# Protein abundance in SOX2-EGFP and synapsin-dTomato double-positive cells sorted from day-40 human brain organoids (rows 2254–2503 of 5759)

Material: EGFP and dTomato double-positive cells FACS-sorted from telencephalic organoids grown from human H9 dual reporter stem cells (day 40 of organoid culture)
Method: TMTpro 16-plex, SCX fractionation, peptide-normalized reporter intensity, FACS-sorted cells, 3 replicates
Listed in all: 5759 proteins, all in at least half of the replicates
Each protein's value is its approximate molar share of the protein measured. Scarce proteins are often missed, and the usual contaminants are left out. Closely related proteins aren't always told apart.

2254. RCC1 [P18754]  100 ppm
2255. CTNNA1 [P35221]  100 ppm
2256. TOR1AIP1 [Q5JTV8]  100 ppm
2257. PMPCA [Q10713]  100 ppm
2258. AP1B1 [Q10567]  100 ppm
2259. TRIM24 [O15164]  100 ppm
2260. ABI2 [Q9NYB9]  100 ppm
2261. MRPS25 [P82663]  100 ppm
2262. PEF1 [Q9UBV8]  100 ppm
2263. FUCA1 [P04066]  100 ppm
2264. DPM1 [O60762]  100 ppm
2265. GIGYF2 [Q6Y7W6]  100 ppm
2266. LYPLAL1 [Q5VWZ2]  100 ppm
2267. MRPL33 [O75394]  100 ppm
2268. VAC14 [Q08AM6]  100 ppm
2269. PLCG1 [P19174]  100 ppm
2270. GYG1 [P46976]  100 ppm
2271. MACROD1 [Q9BQ69]  100 ppm
2272. SPAG9 [O60271]  100 ppm
2273. DDX24 [Q9GZR7]  100 ppm
2274. PARVA [Q9NVD7]  100 ppm
2275. SDHC [Q99643]  100 ppm
2276. ZNF24 [P17028]  100 ppm
2277. SEPTIN6 [Q14141]  100 ppm
2278. SRGAP2 [O75044]  100 ppm
2279. ZNF579 [Q8NAF0]  100 ppm
2280. CASK [O14936]  100 ppm
2281. CDK2 [P24941]  100 ppm
2282. TMEM192 [Q8IY95]  100 ppm
2283. BPNT2 [Q9NX62]  100 ppm
2284. FAM114A2 [Q9NRY5]  100 ppm
2285. DR1 [Q01658]  100 ppm
2286. GTF2E2 [P29084]  100 ppm
2287. MRPL28 [Q13084]  100 ppm
2288. AASS [Q9UDR5]  100 ppm
2289. PPP1R9B [Q96SB3]  100 ppm
2290. PCCA [P05165]  100 ppm
2291. MINPP1 [Q9UNW1]  100 ppm
2292. TBP [P20226]  100 ppm
2293. SNX15 [Q9NRS6]  100 ppm
2294. UBE2O [Q9C0C9]  100 ppm
2295. EXOSC2 [Q13868]  100 ppm
2296. PELP1 [Q8IZL8]  100 ppm
2297. PTRHD1 [Q6GMV3]  100 ppm
2298. LMNA [P02545]  100 ppm
2299. NUP43 [Q8NFH3]  100 ppm
2300. PES1 [O00541]  100 ppm
2301. PTGES2 [Q9H7Z7]  100 ppm
2302. CCDC88A [Q3V6T2]  100 ppm
2303. GPSM1 [Q86YR5]  100 ppm
2304. GOLM1 [Q8NBJ4]  100 ppm
2305. BCL10 [O95999]  100 ppm
2306. NAT10 [Q9H0A0]  100 ppm
2307. SIRT2 [Q8IXJ6]  100 ppm
2308. ARFGAP3 [Q9NP61]  100 ppm
2309. RCHY1 [Q96PM5]  100 ppm
2310. ZMYM4 [Q5VZL5]  100 ppm
2311. DNMT1 [P26358]  100 ppm
2312. SESTD1 [Q86VW0]  99 ppm
2313. SAP30BP [Q9UHR5]  99 ppm
2314. VAMP4 [O75379]  99 ppm
2315. PPIE [Q9UNP9]  99 ppm
2316. SOX5 [P35711]  99 ppm
2317. GTF2A2 [P52657]  99 ppm
2318. MYO18A [Q92614]  99 ppm
2319. TM9SF4 [Q92544]  99 ppm
2320. THOC6 [Q86W42]  99 ppm
2321. MRPL35 [Q9NZE8]  99 ppm
2322. MRPS24 [Q96EL2]  99 ppm
2323. UBE2Z [Q9H832]  99 ppm
2324. UBQLN1 [Q9UMX0]  99 ppm
2325. ZPR1 [O75312]  99 ppm
2326. BCAP29 [Q9UHQ4]  99 ppm
2327. MMTAG2 [Q9BU76]  99 ppm
2328. LIPA [P38571]  99 ppm
2329. MAX [P61244]  98 ppm
2330. RNF214 [Q8ND24]  98 ppm
2331. PPP1R12A [O14974]  98 ppm
2332. PPP1CA [P62136]  98 ppm
2333. MOGS [Q13724]  98 ppm
2334. LACTB2 [Q53H82]  98 ppm
2335. COX20 [Q5RI15]  98 ppm
2336. DNM2 [P50570]  98 ppm
2337. PELO [Q9BRX2]  98 ppm
2338. SEPTIN8 [Q92599]  98 ppm
2339. GATD1 [Q8NB37]  98 ppm
2340. POLR2D [O15514]  98 ppm
2341. HIP1R [O75146]  98 ppm
2342. BCL11A [Q9H165]  98 ppm
2343. PPP2R5C [Q13362]  98 ppm
2344. ABCD3 [P28288]  98 ppm
2345. RRBP1 [Q9P2E9]  98 ppm
2346. EIF4EBP2 [Q13542]  98 ppm
2347. TMED1 [Q13445]  98 ppm
2348. ILVBL [A1L0T0]  98 ppm
2349. IGFBP2 [P18065]  98 ppm
2350. PWP1 [Q13610]  98 ppm
2351. CBR1 [P16152]  98 ppm
2352. SLC25A13 [Q9UJS0]  98 ppm
2353. HIRIP3 [Q9BW71]  98 ppm
2354. ABHD12 [Q8N2K0]  98 ppm
2355. DCUN1D5 [Q9BTE7]  98 ppm
2356. OGFR [Q9NZT2]  98 ppm
2357. ACTR3B [Q9P1U1]  97 ppm
2358. LRRC20 [Q8TCA0]  97 ppm
2359. MRPS15 [P82914]  97 ppm
2360. ABHD6 [Q9BV23]  97 ppm
2361. STMN3 [Q9NZ72]  97 ppm
2362. POLE4 [Q9NR33]  97 ppm
2363. PPP1R21 [Q6ZMI0]  97 ppm
2364. TRNAU1AP [Q9NX07]  97 ppm
2365. ZFP91 [Q96JP5]  97 ppm
2366. KIAA0513 [O60268]  97 ppm
2367. VPS33B [Q9H267]  97 ppm
2368. POFUT2 [Q9Y2G5]  96 ppm
2369. PANK4 [Q9NVE7]  96 ppm
2370. SMAP2 [Q8WU79]  96 ppm
2371. ERG28 [Q9UKR5]  96 ppm
2372. COPG1 [Q9Y678]  96 ppm
2373. PYCR2 [Q96C36]  96 ppm
2374. STAM [Q92783]  96 ppm
2375. CUL5 [Q93034]  96 ppm
2376. ATP6AP2 [O75787]  96 ppm
2377. MAD1L1 [Q9Y6D9]  96 ppm
2378. IGBP1 [P78318]  96 ppm
2379. ZC3HC1 [Q86WB0]  96 ppm
2380. SNX5 [Q9Y5X3]  96 ppm
2381. PTGR1 [Q14914]  96 ppm
2382. SMN1 [Q16637]  96 ppm
2383. TWF2 [Q6IBS0]  96 ppm
2384. CAD [P27708]  96 ppm
2385. GPC4 [O75487]  95 ppm
2386. TBCC [Q15814]  95 ppm
2387. SYNGR1 [O43759]  95 ppm
2388. GNAI3 [P08754]  95 ppm
2389. RTN3 [O95197]  95 ppm
2390. CPSF2 [Q9P2I0]  95 ppm
2391. PRKCI [P41743]  95 ppm
2392. ZNF787 [Q6DD87]  95 ppm
2393. CRACD [Q6ZU35]  95 ppm
2394. SPC25 [Q9HBM1]  95 ppm
2395. KIF21A [Q7Z4S6]  95 ppm
2396. MED29 [Q9NX70]  95 ppm
2397. DAD1 [P61803]  94 ppm
2398. NOL9 [Q5SY16]  94 ppm
2399. RNF113A [O15541]  94 ppm
2400. PRTFDC1 [Q9NRG1]  94 ppm
2401. BAG5 [Q9UL15]  94 ppm
2402. TRAFD1 [O14545]  94 ppm
2403. PIP4K2C [Q8TBX8]  94 ppm
2404. TRAPPC4 [Q9Y296]  94 ppm
2405. TWF1 [Q12792]  94 ppm
2406. HDDC2 [Q7Z4H3]  94 ppm
2407. EXOC5 [O00471]  94 ppm
2408. KIF21B [O75037]  94 ppm
2409. PDPK1 [O15530]  94 ppm
2410. RAB12 [Q6IQ22]  94 ppm
2411. UBR7 [Q8N806]  94 ppm
2412. ERLEC1 [Q96DZ1]  93 ppm
2413. PTRH2 [Q9Y3E5]  93 ppm
2414. MRPL43 [Q8N983]  93 ppm
2415. GNAQ [P50148]  93 ppm
2416. EPHX1 [P07099]  93 ppm
2417. VPS11 [Q9H270]  93 ppm
2418. SAP30 [O75446]  93 ppm
2419. LAS1L [Q9Y4W2]  93 ppm
2420. STAG2 [Q8N3U4]  93 ppm
2421. SMARCA1 [P28370]  93 ppm
2422. CDC16 [Q13042]  93 ppm
2423. TIMM8A [O60220]  93 ppm
2424. MRPL39 [Q9NYK5]  93 ppm
2425. TTC33 [Q6PID6]  93 ppm
2426. RBM6 [P78332]  93 ppm
2427. ARRB1 [P49407]  93 ppm
2428. RSRC1 [Q96IZ7]  93 ppm
2429. CNPY3 [Q9BT09]  93 ppm
2430. YTHDF3 [Q7Z739]  93 ppm
2431. PDCL3 [Q9H2J4]  92 ppm
2432. TYMS [P04818]  92 ppm
2433. CAPG [P40121]  92 ppm
2434. UBQLN4 [Q9NRR5]  92 ppm
2435. BRD4 [O60885]  92 ppm
2436. CNPY4 [Q8N129]  92 ppm
2437. COMMD4 [Q9H0A8]  92 ppm
2438. CLN5 [O75503]  92 ppm
2439. TNPO3 [Q9Y5L0]  92 ppm
2440. WDR48 [Q8TAF3]  92 ppm
2441. DNAAF10 [Q96MX6]  92 ppm
2442. NDUFAF4 [Q9P032]  92 ppm
2443. LCLAT1 [Q6UWP7]  92 ppm
2444. UBQLN2 [Q9UHD9]  92 ppm
2445. NRF1 [Q16656]  92 ppm
2446. MACF1 [Q9UPN3]  92 ppm
2447. CLCC1 [Q96S66]  92 ppm
2448. NT5DC2 [Q9H857]  92 ppm
2449. SRGAP3 [O43295]  91 ppm
2450. SLC3A2 [P08195]  91 ppm
2451. ABRAXAS2 [Q15018]  91 ppm
2452. SEC16A [O15027]  91 ppm
2453. ZFPL1 [O95159]  91 ppm
2454. SYMPK [Q92797]  91 ppm
2455. ARL14EP [Q8N8R7]  91 ppm
2456. TSSC4 [Q9Y5U2]  91 ppm
2457. UQCC6 [Q69YU5]  91 ppm
2458. GALM [Q96C23]  91 ppm
2459. DHX36 [Q9H2U1]  91 ppm
2460. FAM76B [Q5HYJ3]  91 ppm
2461. PML [P29590]  91 ppm
2462. ETFRF1 [Q6IPR1]  91 ppm
2463. MRPS16 [Q9Y3D3]  91 ppm
2464. KDM3B [Q7LBC6]  91 ppm
2465. ARID2 [Q68CP9]  91 ppm
2466. FOXRED1 [Q96CU9]  91 ppm
2467. VKORC1 [Q9BQB6]  91 ppm
2468. ELP2 [Q6IA86]  91 ppm
2469. ACADVL [P49748]  91 ppm
2470. SRR [Q9GZT4]  91 ppm
2471. COASY [Q13057]  90 ppm
2472. KPNA1 [P52294]  90 ppm
2473. SURF4 [O15260]  90 ppm
2474. CPE [P16870]  90 ppm
2475. HIP1 [O00291]  90 ppm
2476. FOXG1 [P55316]  90 ppm
2477. TOMM34 [Q15785]  90 ppm
2478. PDCL [Q13371]  90 ppm
2479. RANBP6 [O60518]  90 ppm
2480. PNKP [Q96T60]  90 ppm
2481. ABCF2 [Q9UG63]  90 ppm
2482. MRPL55 [Q7Z7F7]  90 ppm
2483. COX16 [Q9P0S2]  90 ppm
2484. EXOC4 [Q96A65]  89 ppm
2485. HINT2 [Q9BX68]  89 ppm
2486. TMEM65 [Q6PI78]  89 ppm
2487. PPP1R17 [O96001]  89 ppm
2488. BIN1 [O00499]  89 ppm
2489. PFKP [Q01813]  89 ppm
2490. GCN1 [Q92616]  89 ppm
2491. CNRIP1 [Q96F85]  89 ppm
2492. HDAC6 [Q9UBN7]  89 ppm
2493. SRPK2 [P78362]  89 ppm
2494. TMEM106B [Q9NUM4]  89 ppm
2495. SDR39U1 [Q9NRG7]  89 ppm
2496. RHOT1 [Q8IXI2]  89 ppm
2497. RAB3GAP2 [Q9H2M9]  89 ppm
2498. DHTKD1 [Q96HY7]  89 ppm
2499. MTMR1 [Q13613]  89 ppm
2500. PRXL2B [Q8TBF2]  89 ppm
2501. HS1BP3 [Q53T59]  89 ppm
2502. GIPC1 [O14908]  89 ppm
2503. CLPTM1L [Q96KA5]  89 ppm